Title: Zea mays Peptidase M16C associated domain-containing protein (LOC103628870)

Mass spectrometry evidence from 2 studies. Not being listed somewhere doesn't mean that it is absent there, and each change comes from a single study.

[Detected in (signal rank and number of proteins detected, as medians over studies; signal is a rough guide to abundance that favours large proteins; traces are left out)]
leaf [rank 430 of 1400 (2 studies, 330 to 530)]

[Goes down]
PEG osmotic stress vs control in tolerant line — leaves of popcorn maize seedlings of the osmotic-tolerant inbred line 1824-2 — 3.1x (n=3)
PEG osmotic stress vs control in sensitive line — leaves of popcorn maize seedlings of the osmotic-sensitive inbred line 1877-3 — 5x (n=3)